## pyruvate dehydrogenase E1 component (aceE), Salmonella enterica

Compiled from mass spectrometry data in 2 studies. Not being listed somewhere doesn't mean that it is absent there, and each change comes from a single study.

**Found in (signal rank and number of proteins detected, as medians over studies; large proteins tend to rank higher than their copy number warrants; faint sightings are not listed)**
- cultured cells | rank 170 of 1600 (2 studies, 9 to 320)

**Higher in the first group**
- Salmonella enterica serovar Typhimurium SL1344 cultures grown in LB 0.3 M NaCl for 4 h; 1 mM indole vs mock: 1.5x (n=4)
- Salmonella enterica serovar Typhimurium SL1344 cultures grown in LB 0.3 M NaCl for 4 h; 1 mM 3-methylindole vs mock: 1.4x (n=4)
- Salmonella enterica serovar Typhimurium SL1344 cultures grown in LB 0.3 M NaCl for 4 h; 1 mM 6-methylindole vs mock: 1.5x (n=4)